BCL7B, Uncharacterized protein, Gallus gallus [A0A1D5P4I6]

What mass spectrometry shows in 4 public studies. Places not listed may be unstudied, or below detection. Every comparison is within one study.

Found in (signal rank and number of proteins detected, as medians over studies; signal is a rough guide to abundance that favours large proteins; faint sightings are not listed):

  chondrogenic micromass culture	#1400 of 5900 (1 study)
  midbrain	#2500 of 5800 (1 study)
  DT40 cells	#3000 of 6100 (1 study)

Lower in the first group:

  chondrogenic micromass cultures from chicken embryonic limb bud chondroprogenitor cells; day 15 vs day 1 of chondrogenic culture: 2.7x (n=3)

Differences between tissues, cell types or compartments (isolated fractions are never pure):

  Gallus gallus embryo cells; migrasomes (collagen) vs cell body: 1.8x lower (n=3)
  Gallus gallus embryo cells; migrasomes (trypsin) vs cell body: 1.8x lower (n=2)